# N-Acetylglutamate semialdehyde

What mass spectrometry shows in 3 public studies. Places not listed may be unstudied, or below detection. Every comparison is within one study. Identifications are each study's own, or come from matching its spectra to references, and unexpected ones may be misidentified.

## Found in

• kidney (Mus musculus)  1 study
• macrophages (Mus musculus)  1 study
• cultured cells (Trypanosoma brucei brucei)  1 study

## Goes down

• cultured bloodstream-form Trypanosoma brucei brucei strain 427 cells; MIPS15 (1 µM, 5 h) vs DMSO: 2.2x (n=4)